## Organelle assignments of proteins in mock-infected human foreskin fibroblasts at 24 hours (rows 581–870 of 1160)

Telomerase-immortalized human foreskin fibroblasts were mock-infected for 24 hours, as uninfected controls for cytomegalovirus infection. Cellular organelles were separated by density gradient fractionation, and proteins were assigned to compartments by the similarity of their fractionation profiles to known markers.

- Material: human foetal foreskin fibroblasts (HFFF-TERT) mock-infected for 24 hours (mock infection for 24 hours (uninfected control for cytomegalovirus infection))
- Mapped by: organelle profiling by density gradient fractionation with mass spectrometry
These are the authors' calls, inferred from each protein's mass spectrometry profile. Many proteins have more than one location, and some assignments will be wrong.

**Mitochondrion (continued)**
FASTKD2 [Q9NYY8]; FASTKD5 [Q7L8L6]; FDX1 [P10109]; FECH [P22830]; FH [P07954]; FUNDC2 [Q9BWH2]; GADD45GIP1 [Q8TAE8]; GATB [O75879]; GATD3 [P0DPI2]; GCDH [Q92947]; GCSH [P23434]; GK [P32189].
GLRX5 [Q86SX6]; GOT2 [P00505]; GPD2 [P43304]; GRPEL1 [Q9HAV7]; GRPEL2 [Q8TAA5]; GRSF1 [Q12849]; GTPBP10 [A4D1E9]: UniProt gives nucleus and nucleolus; HADH [Q16836]; HADHA [P40939]; HADHB [P55084]; HARS2 [P49590]; HCCS [P53701].
HIBCH [Q6NVY1]; HINT2 [Q9BX68]; HSD17B10 [Q99714]; HSDL1 [Q3SXM5]; HSDL2 [Q6YN16]; HSPA9 [P38646]; HSPE1 [P61604]; IARS2 [Q9NSE4]; IDH2 [P48735]; IDH3A [P50213]; IDH3B [O43837]; IDH3G [P51553].
ISCU [Q9H1K1]; IVD [P26440]; L2HGDH [Q9H9P8]; LACTB [P83111]; LETM1 [O95202]; LONP1 [P36776]; LRPPRC [P42704]; LYRM7 [Q5U5X0]; MAIP1 [Q8WWC4]; MCCC1 [Q96RQ3]; MCCC2 [Q9HCC0]; MCU [Q8NE86].
MDH2 [P40926]; ME2 [P23368]; MFN1 [Q8IWA4]; MFN2 [O95140]; MGME1 [Q9BQP7]; MGST3 [O14880]; MICOS13 [Q5XKP0]; MICU1 [Q9BPX6]; MICU3 [Q86XE3]; MIPEP [Q99797]; MPC2 [O95563]; MRPL1 [Q9BYD6].
MRPL11 [Q9Y3B7]; MRPL13 [Q9BYD1]; MRPL15 [Q9P015]; MRPL16 [Q9NX20]; MRPL17 [Q9NRX2]; MRPL18 [Q9H0U6]; MRPL19 [P49406]; MRPL2 [Q5T653]; MRPL21 [Q7Z2W9]; MRPL23 [Q16540]; MRPL27 [Q9P0M9]; MRPL3 [P09001].
MRPL30 [Q8TCC3]; MRPL34 [Q9BQ48]; MRPL37 [Q9BZE1]; MRPL39 [Q9NYK5]; MRPL40 [Q9NQ50]; MRPL41 [Q8IXM3]; MRPL43 [Q8N983]; MRPL44 [Q9H9J2]; MRPL45 [Q9BRJ2]; MRPL47 [Q9HD33]; MRPL48 [Q96GC5]; MRPL50 [Q8N5N7].
MRPL51 [Q4U2R6]; MRPL53 [Q96EL3]; MRPL55 [Q7Z7F7]; MRPL57 [Q9BQC6]; MRPL58 [Q14197]; MRPS10 [P82664]; MRPS11 [P82912]; MRPS15 [P82914]; MRPS17 [Q9Y2R5]; MRPS18B [Q9Y676]; MRPS2 [Q9Y399]; MRPS21 [P82921].
MRPS22 [P82650]; MRPS23 [Q9Y3D9]; MRPS27 [Q92552]; MRPS33 [Q9Y291]; MRPS34 [P82930]; MRPS35 [P82673]; MRPS5 [P82675]; MRPS7 [Q9Y2R9]; MRPS9 [P82933]; MRRF [Q96E11]; MT-CO2 [P00403]; MT-CYB [P00156].
MTCH1 [Q9NZJ7]; MTCH2 [Q9Y6C9]; MTHFD1L [Q6UB35]; MTHFD2 [P13995]; NDUFA10 [O95299]; NDUFA11 [Q86Y39]; NDUFA2 [O43678]; NDUFA4 [O00483]; NDUFA5 [Q16718]; NDUFA6 [P56556]; NDUFA8 [P51970]; NDUFA9 [Q16795].
NDUFAB1 [O14561]; NDUFAF1 [Q9Y375]; NDUFAF2 [Q8N183]; NDUFAF4 [Q9P032]; NDUFB1 [O75438]; NDUFB10 [O96000]; NDUFB11 [Q9NX14]; NDUFB3 [O43676]; NDUFB5 [O43674]; NDUFB6 [O95139]; NDUFB7 [P17568]; NDUFB8 [O95169].
NDUFB9 [Q9Y6M9]; NDUFC1 [O43677]; NDUFC2-KCTD14 [E9PQ53]; NDUFS1 [P28331]; NDUFS2 [O75306]; NDUFS5 [O43920]; NDUFS6 [O75380]; NDUFS8 [O00217]; NDUFV1 [P49821]; NDUFV3 [P56181]; NFU1 [Q9UMS0]; NIPSNAP2 [O75323].
NNT [Q13423]; NT5C3A [Q9H0P0]: UniProt gives cytoplasm and endoplasmic reticulum; NT5DC2 [Q9H857]: UniProt gives cytoplasm; NT5DC3 [Q86UY8]; NUBPL [Q8TB37]; OAT [P04181]; OXA1L [Q15070]; OXCT1 [P55809]; PARL [Q9H300]; PCCA [P05165]; PCCB [P05166]; PCK2 [Q16822].
PDHA1 [P08559]; PDHB [P11177]; PDK1 [Q15118]; PDP1 [Q9P0J1]; PDPR [Q8NCN5]; PHB1 [P35232]; PITRM1 [Q5JRX3]; PMPCB [O75439]; PNPT1 [Q8TCS8]; POLDIP2 [Q9Y2S7]; PPIF [P30405]; PRDX3 [P30048].
PRDX5 [P30044]; PTCD3 [Q96EY7]; PTGES2 [Q9H7Z7]: UniProt gives Golgi and cytoplasm; PUS1 [Q9Y606]; PXMP4 [Q9Y6I8]: UniProt gives peroxisome; PYCR2 [Q96C36]; RARS2 [Q5T160]; RMDN1 [Q96DB5]: UniProt gives cytoplasm and cytoskeleton; SAMM50 [Q9Y512]; SCO1 [O75880]; SCO2 [O43819]; SDHA [P31040].
SDHB [P21912]; SFXN1 [Q9H9B4]; SFXN3 [Q9BWM7]; SHMT2 [P34897]; SLC25A1 [P53007]; SLC25A11 [Q02978]; SLC25A12 [O75746]; SLC25A13 [Q9UJS0]; SLC25A20 [O43772]; SLC25A22 [Q9H936]; SLC25A24 [Q6NUK1]; SLC25A3 [Q00325].
SLC25A4 [P12235]; SLC25A46 [Q96AG3]; SLC25A51 [Q9H1U9]; SLC25A6 [P12236]; SOD2 [P04179]; SPATA20 [Q8TB22]: UniProt gives secreted; SPRYD4 [Q8WW59]; SSBP1 [Q04837]; STOML2 [Q9UJZ1]; SUCLA2 [Q9P2R7]; SUCLG2 [Q96I99]; SUPV3L1 [Q8IYB8].
SURF1 [Q15526]; TBRG4 [Q969Z0]; TFAM [Q00059]; TFB1M [Q8WVM0]; TIMM10 [P62072]; TIMM21 [Q9BVV7]; TIMM44 [O43615]; TIMM50 [Q3ZCQ8]; TIMM8A [O60220]; TIMM8B [Q9Y5J9]; TIMM9 [Q9Y5J7]; TMEM11 [P17152].
TMEM65 [Q6PI78]; TOMM22 [Q9NS69]; TOMM40 [O96008]; TOMM5 [Q8N4H5]; TOMM70 [O94826]; TRIAP1 [O43715]; TRMT10C [Q7L0Y3]; TSFM [P43897]; TST [Q16762]; TTC19 [Q6DKK2]; TUFM [P49411]; TXN2 [Q99757].
TXNRD2 [Q9NNW7]; UQCC2 [Q9BRT2]; UQCR10 [Q9UDW1]; UQCRB [P14927]; UQCRFS1 [P47985]; UQCRQ [O14949]; VDAC2 [P45880]; XPNPEP3 [Q9NQH7]; YARS2 [Q9Y2Z4]; YME1L1 [Q96TA2].

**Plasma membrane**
ABCA1 [O95477]; ABCC1 [P33527]; ABCC4 [O15439]; ADD1 [P35611]; ADD3 [Q9UEY8]; ADGRE5 [P48960]; AHSA1 [O95433]: UniProt gives cytoplasm and cytosol; AIMP1 [Q12904]; ALCAM [Q13740]; ALPL [P05186]; AMPD2 [Q01433]; ANO6 [Q4KMQ2].
ANPEP [P15144]; ANTXR1 [Q9H6X2]; ANTXR2 [P58335]; AP1B1 [Q10567]: UniProt gives Golgi and cytoplasmic vesicle; AP2A1 [O95782]; AP2A2 [O94973]; AP2B1 [P63010]; AP2M1 [Q96CW1]; AP2S1 [P53680]; AP3B1 [O00203]: UniProt gives cytoplasmic vesicle and clathrin-coated vesicle membrane; AP3D1 [O14617]: UniProt gives cytoplasm and Golgi; ARL15 [Q9NXU5].
ATP11C [Q8NB49]; ATP12A [P54707]; ATP1A1 [P05023]; ATP1B1 [P05026]; ATP1B3 [P54709]; ATP2B1 [P20020]; ATP2B4 [P23634]; B2M [P61769]; BASP1 [P80723]; BST1 [Q10588]; BTN2A1 [Q7KYR7]; C1orf21 [Q9H246].
CACNA2D1 [P54289]; CADM1 [Q9BY67]; CALHM5 [Q8N5C1]; CAPN5 [O15484]; CAPZA1 [P52907]: UniProt gives cytoplasm and cytoskeleton; CASK [O14936]; CAVIN2 [O95810]: UniProt gives cytoplasm and cytosol; CAVIN3 [Q969G5]: UniProt gives cytoplasm and membrane; CCNY [Q8ND76]; CD276 [Q5ZPR3]; CD46 [P15529]: UniProt gives cytoplasmic vesicle and secretory vesicle; CD47 [Q08722].
CD55 [P08174]; CD59 [P13987]; CD81 [P60033]; CD9 [P21926].